== Lsm3 U6 snRNA-associated Sm-like protein LSm3, Rattus norvegicus ==

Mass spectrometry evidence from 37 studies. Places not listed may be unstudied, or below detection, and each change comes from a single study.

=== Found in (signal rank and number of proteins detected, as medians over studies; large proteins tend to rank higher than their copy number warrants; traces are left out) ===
lung [no. 1100 of 7600 (2 studies, 870 to 1400)]
cerebral cortex [no. 820 of 3900 (1 study)]
testis [no. 870 of 4400 (2 studies, 750 to 990)]
submandibular gland [no. 960 of 4700 (1 study)]
prostate [no. 940 of 3900 (1 study)]
atrial cardiomyocytes [no. 1100 of 4400 (1 study)]
PC12 cells [no. 1000 of 3700 (2 studies, 650 to 1400)]
heart primordium [no. 1400 of 7200 (1 study)]
primitive heart tube [no. 1400 of 7100 (1 study)]
trigeminal ganglion [no. 1200 of 4800 (1 study)]
glomerulus [no. 1400 of 6200 (1 study)]
cardiomyocytes [no. 1200 of 4000 (1 study)]
astrocytes [no. 1200 of 3700 (1 study)]
kidney tubules [no. 1600 of 5900 (1 study)]
hippocampus [no. 1900 of 8000 (3 studies, 1500 to 5700)]
bone marrow mesenchymal stromal cells [no. 2000 of 7300 (1 study)]
kidney [no. 1900 of 6200 (4 studies, 1200 to 2400)]
INS-1E cells [no. 2500 of 10000 (1 study)]
heart left ventricle [no. 1500 of 3300 (2 studies, 1300 to 1600)]
liver [no. 1800 of 4600 (3 studies, 1400 to 3100)]
heart [no. 1800 of 4500 (4 studies, 1100 to 2300)]
brain [no. 2000 of 5400 (2 studies, 1300 to 2800)]
skeletal muscle [no. 1700 of 3400 (1 study)]
ovary [no. 1600 of 2300 (1 study)]
spermatocytes [no. 2300 of 4300 (1 study)]
spermatids [no. 2400 of 4200 (1 study)]
Sertoli cells [no. 2500 of 4400 (1 study)]
cortical neurons [no. 2500 of 4700 (1 study)]
left atrium [no. 2800 of 5600 (1 study)]
right atrium [no. 3000 of 5700 (1 study)]
oligodendrocyte precursor cells [no. 2400 of 3400 (1 study)]
left ventricle [no. 3200 of 5400 (1 study)]
frontal cortex [no. 3200 of 4800 (1 study)]
INS-1 cells [no. 3400 of 5000 (1 study)]

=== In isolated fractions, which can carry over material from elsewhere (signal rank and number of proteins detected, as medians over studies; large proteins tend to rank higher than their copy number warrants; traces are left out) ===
INS-1E cells, nucleus [no. 890 of 9300 (1 study)]

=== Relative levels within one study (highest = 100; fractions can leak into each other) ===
testis 100, lung 64, skeletal muscle 47, kidney 37
fractions of INS-1E cells: nucleus 100, cytoplasm 20, whole 18, membranes 9

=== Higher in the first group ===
rat RCS chondrosarcoma cells; Torin1 vs untreated, wild type: 1.5-fold (n=4)

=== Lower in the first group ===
liver of male Sprague-Dawley rats; pork protein diet vs casein diet: 1.8-fold (n=10)

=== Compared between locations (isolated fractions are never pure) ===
Rattus norvegicus INS-1E cells; membrane fraction vs total lysate: 2.4-fold lower (n=3)
Rattus norvegicus INS-1E cells; nucleus vs total lysate: 5.2-fold higher (n=3)
Rattus norvegicus; lung vs kidney: 1.6-fold higher (n=4)
Rattus norvegicus; testis vs kidney: 2.8-fold higher (n=4)